Zymomonas mobilis ZM4 proteome under 0.6 M ethanol compared with unsupplemented minimal medium

Zymomonas mobilis is an ethanol-producing bacterium that ferments glucose through the Entner–Doudoroff pathway and is studied as a biofuel production host. Strain ZM4 was grown anaerobically in glucose minimal medium with or without 0.6 M added ethanol and harvested at mid-exponential density. Ethanol is the organism's own end product, but at high concentration it disrupts membranes and acts as a stressor. Whole-cell proteins were compared by label-free shotgun proteomics.

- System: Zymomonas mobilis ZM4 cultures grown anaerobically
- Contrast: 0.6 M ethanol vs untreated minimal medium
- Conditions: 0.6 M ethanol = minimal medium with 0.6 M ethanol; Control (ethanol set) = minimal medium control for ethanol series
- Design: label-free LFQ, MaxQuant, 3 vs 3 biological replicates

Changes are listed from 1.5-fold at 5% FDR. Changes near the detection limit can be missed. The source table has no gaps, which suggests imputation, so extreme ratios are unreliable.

Of 1432 proteins tested, 106 were higher and 77 lower in “0.6 M ethanol” than in “Control (ethanol set)”.

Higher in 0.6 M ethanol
{"gene or accession": "ZMO1449", "protein name": "Mannitol dehydrogenase domain protein", "fold": "9.3x", "same direction in": "3/3"}
{"gene or accession": "ZMO0101", "protein name": "NAD-dependent epimerase/dehydratase", "fold": "5.6x", "same direction in": "3/3"}
{"gene or accession": "uvrC", "protein name": "UvrABC system protein C", "fold": "4x", "same direction in": "3/3"}
{"gene or accession": "ZMO1040", "protein name": "TonB-dependent receptor", "fold": "3.9x", "same direction in": "3/3"}
{"gene or accession": "ZMO0889", "protein name": "Aldose 1-epimerase", "fold": "3.5x", "same direction in": "3/3"}
{"gene or accession": "ZMO1372", "protein name": "Short-chain dehydrogenase/reductase SDR", "fold": "3.4x", "same direction in": "3/3"}
{"gene or accession": "ZMO0026", "protein name": "Sel1 domain protein repeat-containing protein", "fold": "3.4x", "same direction in": "3/3"}
{"gene or accession": "ZMO1162", "protein name": "histidine kinase", "fold": "3.2x", "same direction in": "3/3"}
{"gene or accession": "ZMO0085", "protein name": "Methyl-accepting chemotaxis sensory transducer", "fold": "3x", "same direction in": "3/3"}
{"gene or accession": "ZMO0919", "protein name": "diguanylate cyclase", "fold": "3x", "same direction in": "3/3"}
{"gene or accession": "ZMO0331", "protein name": "Murein endopeptidase K", "fold": "2.8x", "same direction in": "3/3"}
{"gene or accession": "ZMO1373", "protein name": "Uncharacterized protein", "fold": "2.7x", "same direction in": "3/3"}
{"gene or accession": "ZMO0632", "protein name": "", "fold": "2.5x", "same direction in": "3/3"}
{"gene or accession": "ZMO0318", "protein name": "Short-chain dehydrogenase/reductase SDR", "fold": "2.5x", "same direction in": "3/3"}
{"gene or accession": "ZMO0059", "protein name": "Glycerate kinase", "fold": "2.5x", "same direction in": "3/3"}
{"gene or accession": "ZMO0888", "protein name": "Resolvase domain protein", "fold": "2.4x", "same direction in": "3/3"}
{"gene or accession": "ZMO0502", "protein name": "Uncharacterized protein", "fold": "2.3x", "same direction in": "3/3"}
{"gene or accession": "ZMO0937", "protein name": "Aromatic-amino-acid transaminase", "fold": "2.3x", "same direction in": "3/3"}
{"gene or accession": "ZMO1576", "protein name": "Short-chain dehydrogenase/reductase SDR", "fold": "2.3x", "same direction in": "3/3"}
{"gene or accession": "ZMO1705", "protein name": "Thioredoxin domain protein", "fold": "2.3x", "same direction in": "3/3"}
{"gene or accession": "ZMO1950", "protein name": "Aminotransferase", "fold": "2.2x", "same direction in": "3/3"}
{"gene or accession": "ZMO0001", "protein name": "TonB-dependent receptor plug", "fold": "2.2x", "same direction in": "3/3"}
{"gene or accession": "ZMO1033", "protein name": "Cyclopropane-fatty-acyl-phospholipid synthase", "fold": "2.2x", "same direction in": "3/3"}
{"gene or accession": "ZMO0290", "protein name": "DUF445 domain-containing protein", "fold": "2.2x", "same direction in": "3/3"}
{"gene or accession": "ZMO0174", "protein name": "SnoaL", "fold": "2.1x", "same direction in": "3/3"}
{"gene or accession": "ZMO0635", "protein name": "Flagellar motor switch protein FliG", "fold": "2.1x", "same direction in": "3/3"}
{"gene or accession": "ZMOp107", "protein name": "", "fold": "2.1x", "same direction in": "3/3"}
{"gene or accession": "ZMO1485", "protein name": "Deoxyguanosinetriphosphate triphosphohydrolase", "fold": "2.1x", "same direction in": "3/3"}
{"gene or accession": "ZMO1065", "protein name": "Phage shock protein C, PspC", "fold": "2x", "same direction in": "3/3"}
{"gene or accession": "ZMO0880", "protein name": "histidine kinase", "fold": "2x", "same direction in": "3/3"}
{"gene or accession": "ZMOp108", "protein name": "", "fold": "2x", "same direction in": "3/3"}
{"gene or accession": "ZMOp327", "protein name": "", "fold": "1.9x", "same direction in": "3/3"}
{"gene or accession": "ZMO1164", "protein name": "Phosphate regulon transcriptional regulatory protein PhoB", "fold": "1.9x", "same direction in": "3/3"}
{"gene or accession": "ZMO1010", "protein name": "Cytoplasmic protein", "fold": "1.9x", "same direction in": "3/3"}
{"gene or accession": "ZMO1997", "protein name": "Protoporphyrinogen IX oxidase", "fold": "1.9x", "same direction in": "3/3"}
{"gene or accession": "ZMO1325", "protein name": "Nucleotide-binding protein ZMO1325", "fold": "1.9x", "same direction in": "3/3"}
{"gene or accession": "ZMO1424", "protein name": "", "fold": "1.9x", "same direction in": "3/3"}
{"gene or accession": "ZMO1522", "protein name": "TonB-dependent receptor", "fold": "1.9x", "same direction in": "3/3"}
{"gene or accession": "ZMO0912", "protein name": "DUF885 domain-containing protein", "fold": "1.8x", "same direction in": "3/3"}
{"gene or accession": "ZMO2041", "protein name": "", "fold": "1.8x", "same direction in": "3/3"}
{"gene or accession": "ZMO0258", "protein name": "histidine kinase", "fold": "1.8x", "same direction in": "3/3"}
{"gene or accession": "ZMO1047", "protein name": "Phosphate-binding protein PstS", "fold": "1.8x", "same direction in": "3/3"}
{"gene or accession": "ZMO0722", "protein name": "Endothelin-converting enzyme 1", "fold": "1.8x", "same direction in": "3/3"}
{"gene or accession": "adhB", "protein name": "Alcohol dehydrogenase 2", "fold": "1.8x", "same direction in": "3/3"}
{"gene or accession": "ZMOp219", "protein name": "", "fold": "1.8x", "same direction in": "3/3"}
{"gene or accession": "ZMO0070", "protein name": "Glutaredoxin, GrxB family", "fold": "1.7x", "same direction in": "3/3"}
{"gene or accession": "ZMO1387", "protein name": "Two component transcriptional regulator, winged helix family", "fold": "1.7x", "same direction in": "3/3"}
{"gene or accession": "ZMO1422", "protein name": "Peptidase M16 domain protein", "fold": "1.7x", "same direction in": "3/3"}
{"gene or accession": "ZMO1254", "protein name": "Redoxin domain protein", "fold": "1.7x", "same direction in": "3/3"}
{"gene or accession": "ZMO0631", "protein name": "Sigma54 specific transcriptional regulator, Fis family", "fold": "1.7x", "same direction in": "3/3"}
{"gene or accession": "ZMO1352", "protein name": "Inner membrane protein YbhL", "fold": "1.7x", "same direction in": "3/3"}
{"gene or accession": "ZMO0443", "protein name": "Ribonucleoside-diphosphate reductase subunit beta", "fold": "1.7x", "same direction in": "3/3"}
{"gene or accession": "ZMOp222", "protein name": "", "fold": "1.7x", "same direction in": "3/3"}
{"gene or accession": "ZMO1992", "protein name": "Carboxymethylenebutenolidase", "fold": "1.7x", "same direction in": "3/3"}
{"gene or accession": "ZMO0062", "protein name": "Aldo/keto reductase", "fold": "1.7x", "same direction in": "3/3"}
{"gene or accession": "ZMO0940", "protein name": "Transcriptional regulator, MarR family", "fold": "1.7x", "same direction in": "3/3"}
{"gene or accession": "ZMO0179", "protein name": "fructose-bisphosphate aldolase", "fold": "1.7x", "same direction in": "3/3"}
{"gene or accession": "ZMO1109", "protein name": "Tetratricopeptide repeat protein", "fold": "1.7x", "same direction in": "3/3"}
{"gene or accession": "ZMO0313", "protein name": "L-2-amino-thiazoline-4-carboxylic acid hydrolase-like protein", "fold": "1.7x", "same direction in": "3/3"}
{"gene or accession": "ZMO0801", "protein name": "Secretion protein HlyD family protein", "fold": "1.6x", "same direction in": "3/3"}
{"gene or accession": "grpE", "protein name": "Protein GrpE", "fold": "1.6x", "same direction in": "3/3"}
{"gene or accession": "ZMO1084", "protein name": "Cyclic di-GMP-binding protein", "fold": "1.6x", "same direction in": "3/3"}
{"gene or accession": "ZMO1135", "protein name": "Peptidase U62 modulator of DNA gyrase", "fold": "1.6x", "same direction in": "3/3"}
{"gene or accession": "ZMO1283", "protein name": "Transcriptional regulator, LacI family", "fold": "1.6x", "same direction in": "3/3"}
{"gene or accession": "ZMO0966", "protein name": "Drug resistance transporter, EmrB/QacA subfamily", "fold": "1.6x", "same direction in": "3/3"}
{"gene or accession": "ZMO0252", "protein name": "Major intrinsic protein", "fold": "1.6x", "same direction in": "3/3"}
{"gene or accession": "ZMO0038", "protein name": "", "fold": "1.6x", "same direction in": "3/3"}
{"gene or accession": "ZMO0637", "protein name": "Flagellum-specific ATP synthase", "fold": "1.6x", "same direction in": "3/3"}
{"gene or accession": "ZMO1085", "protein name": "Cellulose synthase operon C domain protein", "fold": "1.6x", "same direction in": "3/3"}
{"gene or accession": "ZMO0603", "protein name": "Flagellar motor protein MotA", "fold": "1.6x", "same direction in": "3/3"}
{"gene or accession": "ZMO1896", "protein name": "", "fold": "1.6x", "same direction in": "3/3"}
{"gene or accession": "ZMO1673", "protein name": "Aldo/keto reductase", "fold": "1.6x", "same direction in": "3/3"}
{"gene or accession": "dnaJ", "protein name": "Chaperone protein DnaJ", "fold": "1.6x", "same direction in": "3/3"}
{"gene or accession": "ZMO1063", "protein name": "Phage shock protein A, PspA", "fold": "1.6x", "same direction in": "3/3"}
{"gene or accession": "ZMO1772", "protein name": "NAD(P)H quinone oxidoreductase, PIG3 family", "fold": "1.6x", "same direction in": "3/3"}
{"gene or accession": "ZMO1547", "protein name": "Transcriptional regulator, TetR family", "fold": "1.6x", "same direction in": "3/3"}
{"gene or accession": "ZMO1806", "protein name": "Acetyltransferase", "fold": "1.6x", "same direction in": "3/3"}
{"gene or accession": "ZMO0487", "protein name": "HpcH/HpaI aldolase", "fold": "1.6x", "same direction in": "3/3"}
{"gene or accession": "ZMO1211", "protein name": "Pyridine nucleotide-disulfide oxidoreductase dimerization region", "fold": "1.6x", "same direction in": "3/3"}
{"gene or accession": "ZMO0234", "protein name": "Probable periplasmic serine endoprotease DegP-like", "fold": "1.6x", "same direction in": "3/3"}
{"gene or accession": "ZMO1272", "protein name": "Succinylglutamic semialdehyde dehydrogenase", "fold": "1.6x", "same direction in": "3/3"}
{"gene or accession": "ZMO1177", "protein name": "Regulatory protein VirG", "fold": "1.6x", "same direction in": "3/3"}
{"gene or accession": "ZMO0818", "protein name": "6-carboxy-5,6,7,8-tetrahydropterin synthase", "fold": "1.6x", "same direction in": "3/3"}
{"gene or accession": "ZMO1049", "protein name": "Phosphate transport system permease protein PstA", "fold": "1.6x", "same direction in": "3/3"}
{"gene or accession": "ZMO1489", "protein name": "3-deoxy-D-manno-octulosonate cytidylyltransferase", "fold": "1.6x", "same direction in": "3/3"}
{"gene or accession": "ZMO0925", "protein name": "Cold-shock DNA-binding domain protein", "fold": "1.6x", "same direction in": "3/3"}
{"gene or accession": "ZMO1016", "protein name": "Mammalian cell entry related domain protein", "fold": "1.6x", "same direction in": "3/3"}
{"gene or accession": "ZMO1704", "protein name": "Peptidase S16 lon domain protein", "fold": "1.6x", "same direction in": "3/3"}
{"gene or accession": "ZMO0613", "protein name": "Flagellar basal-body rod protein FlgC", "fold": "1.5x", "same direction in": "3/3"}
{"gene or accession": "ZMO0145", "protein name": "Peptidase M28", "fold": "1.5x", "same direction in": "3/3"}
{"gene or accession": "ZMO1998", "protein name": "", "fold": "1.5x", "same direction in": "3/3"}
{"gene or accession": "ZMO1920", "protein name": "Sulfur globule protein", "fold": "1.5x", "same direction in": "3/3"}
{"gene or accession": "hslV", "protein name": "ATP-dependent protease subunit HslV", "fold": "1.5x", "same direction in": "3/3"}
{"gene or accession": "ZMO0918", "protein name": "Catalase", "fold": "1.5x", "same direction in": "3/3"}
{"gene or accession": "ZMO0486", "protein name": "FAS1-like dehydratase domain-containing protein", "fold": "1.5x", "same direction in": "3/3"}
{"gene or accession": "ZMO0490", "protein name": "Oligopeptidase B", "fold": "1.5x", "same direction in": "3/3"}
{"gene or accession": "ZMO1341", "protein name": "Metalloprotease", "fold": "1.5x", "same direction in": "3/3"}
{"gene or accession": "ZMO0636", "protein name": "Flagellar assembly protein FliH", "fold": "1.5x", "same direction in": "3/3"}
{"gene or accession": "ZMO1919", "protein name": "Thiol-disulfide isomerase", "fold": "1.5x", "same direction in": "3/3"}
{"gene or accession": "ZMO1568", "protein name": "TonB-dependent receptor", "fold": "1.5x", "same direction in": "3/3"}
{"gene or accession": "ZMO1018", "protein name": "Phospholipid/cholesterol/gamma-HCH transport system permease protein", "fold": "1.5x", "same direction in": "3/3"}
{"gene or accession": "ZMO1196", "protein name": "Major facilitator superfamily MFS_1", "fold": "1.5x", "same direction in": "3/3"}
{"gene or accession": "ZMO1015", "protein name": "ABC-type transport auxiliary lipoprotein component domain-containing protein", "fold": "1.5x", "same direction in": "3/3"}
{"gene or accession": "ZMO1184", "protein name": "Electron transfer flavoprotein-ubiquinone oxidoreductase", "fold": "1.5x", "same direction in": "3/3"}
{"gene or accession": "ZMO1730", "protein name": "serine O-acetyltransferase", "fold": "1.5x", "same direction in": "3/3"}
{"gene or accession": "uvrA", "protein name": "UvrABC system protein A", "fold": "1.5x", "same direction in": "3/3"}

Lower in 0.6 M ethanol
{"gene or accession": "ZMO0687", "description": "Thiamine pyrophosphate protein TPP binding domain protein", "fold": "3.6x", "same direction in": "3/3"}
{"gene or accession": "ZMO2031", "description": "", "fold": "3.3x", "same direction in": "3/3"}
{"gene or accession": "ZMO1475", "description": "TonB-dependent receptor plug", "fold": "3.1x", "same direction in": "3/3"}
{"gene or accession": "ZMO1261", "description": "Extracellular solute-binding protein family 3", "fold": "3x", "same direction in": "3/3"}
{"gene or accession": "ZMO1932", "description": "Uncharacterized protein", "fold": "2.7x", "same direction in": "3/3"}
{"gene or accession": "ZMO0361", "description": "Transporter", "fold": "2.6x", "same direction in": "3/3"}
{"gene or accession": "ZMO1461", "description": "Aminoglycoside phosphotransferase", "fold": "2.6x", "same direction in": "3/3"}
{"gene or accession": "ZMO0561", "description": "TonB-dependent receptor plug", "fold": "2.4x", "same direction in": "3/3"}
{"gene or accession": "nifH", "description": "Nitrogenase iron protein", "fold": "2.2x", "same direction in": "3/3"}
{"gene or accession": "ZMO0560", "description": "Aminotransferase class I and II", "fold": "2.2x", "same direction in": "3/3"}
{"gene or accession": "ZMO0387", "description": "Phage major head protein", "fold": "2.2x", "same direction in": "3/3"}
{"gene or accession": "sacB", "description": "Levansucrase", "fold": "2.1x", "same direction in": "3/3"}
{"gene or accession": "ZMO1890", "description": "Mitochondrial processing peptidase-like protein", "fold": "2.1x", "same direction in": "3/3"}
{"gene or accession": "ZMO1462", "description": "Thiamine pyrimidine synthase", "fold": "2.1x", "same direction in": "3/3"}
{"gene or accession": "ZMO1265", "description": "Metal-binding protein", "fold": "2x", "same direction in": "3/3"}
{"gene or accession": "ZMO1712", "description": "Peptidyl-prolyl cis-trans isomerase", "fold": "2x", "same direction in": "3/3"}
{"gene or accession": "ZMO0565", "description": "ATP-dependent helicase HrpB", "fold": "2x", "same direction in": "3/3"}
{"gene or accession": "ZMO1531", "description": "", "fold": "2x", "same direction in": "3/3"}
{"gene or accession": "ZMO1976", "description": "Secreted protein", "fold": "2x", "same direction in": "3/3"}
{"gene or accession": "pth", "description": "Peptidyl-tRNA hydrolase", "fold": "2x", "same direction in": "3/3"}
{"gene or accession": "ZMO1294", "description": "Sugar isomerase (SIS)", "fold": "1.9x", "same direction in": "3/3"}
{"gene or accession": "ZMO1264", "description": "Mandelate racemase/muconate lactonizing protein", "fold": "1.9x", "same direction in": "3/3"}
{"gene or accession": "ZMO0652", "description": "Flagellar secretion chaperone FliS", "fold": "1.9x", "same direction in": "3/3"}
{"gene or accession": "ZMO0221", "description": "Transcriptional regulator, CarD family", "fold": "1.8x", "same direction in": "3/3"}
{"gene or accession": "thiC", "description": "Phosphomethylpyrimidine synthase", "fold": "1.8x", "same direction in": "3/3"}
{"gene or accession": "ZMO1295", "description": "", "fold": "1.8x", "same direction in": "3/3"}
{"gene or accession": "ZMO0902", "description": "TonB-dependent receptor", "fold": "1.8x", "same direction in": "3/3"}
{"gene or accession": "shc", "description": "Squalene--hopene cyclase", "fold": "1.8x", "same direction in": "3/3"}
{"gene or accession": "ZMOp126", "description": "", "fold": "1.8x", "same direction in": "3/3"}
{"gene or accession": "purQ", "description": "Phosphoribosylformylglycinamidine synthase subunit PurQ", "fold": "1.7x", "same direction in": "3/3"}
{"gene or accession": "ZMO0137", "description": "Sel1 domain protein repeat-containing protein", "fold": "1.7x", "same direction in": "3/3"}
{"gene or accession": "queA", "description": "S-adenosylmethionine:tRNA ribosyltransferase-isomerase", "fold": "1.7x", "same direction in": "3/3"}
{"gene or accession": "ZMO1417", "description": "DEAD/DEAH box helicase domain protein", "fold": "1.7x", "same direction in": "3/3"}
{"gene or accession": "ZMO1276", "description": "Uncharacterized protein", "fold": "1.7x", "same direction in": "3/3"}
{"gene or accession": "ZMO1754", "description": "Aldehyde Dehydrogenase", "fold": "1.7x", "same direction in": "3/3"}
{"gene or accession": "ZMO0003", "description": "", "fold": "1.7x", "same direction in": "3/3"}
{"gene or accession": "ZMO0784", "description": "", "fold": "1.7x", "same direction in": "3/3"}
{"gene or accession": "miaB", "description": "tRNA-2-methylthio-N(6)-dimethylallyladenosine synthase", "fold": "1.7x", "same direction in": "3/3"}
{"gene or accession": "ZMO1355", "description": "ABC transporter related protein", "fold": "1.7x", "same direction in": "3/3"}
{"gene or accession": "ZMO1530", "description": "KpsF/GutQ family protein", "fold": "1.7x", "same direction in": "3/3"}
{"gene or accession": "ZMO1000", "description": "", "fold": "1.7x", "same direction in": "3/3"}
{"gene or accession": "dapE", "description": "Succinyl-diaminopimelate desuccinylase", "fold": "1.7x", "same direction in": "3/3"}
{"gene or accession": "ZMO1870", "description": "Probable nicotinate-nucleotide pyrophosphorylase [carboxylating]", "fold": "1.7x", "same direction in": "3/3"}
{"gene or accession": "ilvC", "description": "Ketol-acid reductoisomerase (NADP(+))", "fold": "1.7x", "same direction in": "3/3"}
{"gene or accession": "ZMO0508", "description": "GCN5-related N-acetyltransferase", "fold": "1.7x", "same direction in": "3/3"}
{"gene or accession": "ZMO0027", "description": "", "fold": "1.6x", "same direction in": "3/3"}
{"gene or accession": "ZMO1745", "description": "Methionine synthase", "fold": "1.6x", "same direction in": "3/3"}
{"gene or accession": "ZMO0562", "description": "Aminotransferase class I and II", "fold": "1.6x", "same direction in": "3/3"}
{"gene or accession": "ZMO1557", "description": "", "fold": "1.6x", "same direction in": "3/3"}
{"gene or accession": "rimP", "description": "Ribosome maturation factor RimP", "fold": "1.6x", "same direction in": "3/3"}
{"gene or accession": "truA", "description": "tRNA pseudouridine synthase A", "fold": "1.6x", "same direction in": "3/3"}
{"gene or accession": "truB", "description": "tRNA pseudouridine synthase B", "fold": "1.6x", "same direction in": "3/3"}
{"gene or accession": "ZMO0222", "description": "DUF1330 domain-containing protein", "fold": "1.6x", "same direction in": "3/3"}
{"gene or accession": "phoC", "description": "Acid phosphatase", "fold": "1.6x", "same direction in": "3/3"}
{"gene or accession": "ZMO1020", "description": "ornithine decarboxylase", "fold": "1.6x", "same direction in": "3/3"}
{"gene or accession": "ZMO1511", "description": "DUF4167 domain-containing protein", "fold": "1.6x", "same direction in": "3/3"}
{"gene or accession": "ZMO0244", "description": "Histone family protein DNA-binding protein", "fold": "1.6x", "same direction in": "3/3"}
{"gene or accession": "dxs2", "description": "1-deoxy-D-xylulose-5-phosphate synthase 2", "fold": "1.6x", "same direction in": "3/3"}
{"gene or accession": "ZMO0884", "description": "", "fold": "1.6x", "same direction in": "3/3"}
{"gene or accession": "ZMO1414", "description": "Peptidase M22 glycoprotease", "fold": "1.6x", "same direction in": "3/3"}
{"gene or accession": "rimO", "description": "Ribosomal protein uS12 methylthiotransferase RimO", "fold": "1.6x", "same direction in": "3/3"}
{"gene or accession": "rpsQ", "description": "Small ribosomal subunit protein uS17", "fold": "1.6x", "same direction in": "3/3"}
{"gene or accession": "rpmA", "description": "Large ribosomal subunit protein bL27", "fold": "1.6x", "same direction in": "3/3"}
{"gene or accession": "tsf", "description": "Elongation factor Ts", "fold": "1.6x", "same direction in": "3/3"}
{"gene or accession": "ZMOp104", "description": "", "fold": "1.6x", "same direction in": "3/3"}
{"gene or accession": "ZMO1369", "description": "Agmatine deiminase", "fold": "1.6x", "same direction in": "3/3"}
{"gene or accession": "hisE", "description": "Phosphoribosyl-ATP pyrophosphatase", "fold": "1.6x", "same direction in": "3/3"}
{"gene or accession": "murD", "description": "UDP-N-acetylmuramoylalanine--D-glutamate ligase", "fold": "1.6x", "same direction in": "3/3"}
{"gene or accession": "ZMOp129", "description": "", "fold": "1.5x", "same direction in": "3/3"}
{"gene or accession": "ZMO1996", "description": "", "fold": "1.5x", "same direction in": "3/3"}
{"gene or accession": "ZMO1013", "description": "dTTP/UTP pyrophosphatase", "fold": "1.5x", "same direction in": "3/3"}
{"gene or accession": "purL", "description": "Phosphoribosylformylglycinamidine synthase subunit PurL", "fold": "1.5x", "same direction in": "3/3"}
{"gene or accession": "ZMO0227", "description": "", "fold": "1.5x", "same direction in": "3/3"}
{"gene or accession": "rpmB", "description": "Large ribosomal subunit protein bL28", "fold": "1.5x", "same direction in": "3/3"}
{"gene or accession": "ZMO0004", "description": "", "fold": "1.5x", "same direction in": "3/3"}
{"gene or accession": "ZMO0371", "description": "Aspartate racemase", "fold": "1.5x", "same direction in": "3/3"}
{"gene or accession": "ZMO0776", "description": "Methyltransferase type 12", "fold": "1.5x", "same direction in": "3/3"}

A mannitol dehydrogenase-domain protein (ZMO1449) and an NAD-dependent epimerase/dehydratase (ZMO0101) show the largest increases, and cyclopropane-fatty-acyl-phospholipid synthase also rises, consistent with membrane remodelling under solvent stress. Several TonB-dependent receptors and two thiamine biosynthesis enzymes (thiamine pyrimidine synthase and ThiC) are lower.